Title: Bos taurus DHFR Dihydrofolate reductase

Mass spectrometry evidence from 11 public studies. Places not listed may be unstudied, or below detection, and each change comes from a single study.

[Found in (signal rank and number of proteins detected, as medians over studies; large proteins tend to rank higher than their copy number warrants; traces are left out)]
kidney | rank 970 of 5200 (1 study)
myoblasts | rank 1000 of 4800 (1 study)
submandibular gland | rank 850 of 3100 (1 study)
MDBK cells (Bos taurus with Caprine alphaherpesvirus 1) | rank 1400 of 3100 (1 study)
MDBK cells | rank 1400 of 3100 (1 study)
granulosa cells | rank 1700 of 4100 (1 study)
cumulus cells | rank 1200 of 2100 (1 study)
testis | rank 2100 of 4400 (1 study)
rumen epithelium | rank 1900 of 3000 (1 study)
arcuate nucleus | rank 2700 of 4300 (1 study)

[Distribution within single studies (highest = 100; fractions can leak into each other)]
ovarian cortex decellularized extracellular matrix 100, ovarian medulla decellularized extracellular matrix 53, endometrium decellularized extracellular matrix 48, oviduct decellularized extracellular matrix 41

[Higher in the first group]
small extracellular vesicles isolated by ultracentrifugation from foetal bovine serum; heat inactivation after EV depletion vs no heat inactivation: 3.8-fold (n=3)
small extracellular vesicles isolated by ultracentrifugation from foetal bovine serum; heat inactivation after EV depletion vs heat inactivation before EV depletion: 2.3-fold (n=3)

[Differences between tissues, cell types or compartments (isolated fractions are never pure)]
Bos taurus decellularized extracellular matrix; ovarian cortex vs ovarian medulla: 1.9-fold higher (n=10)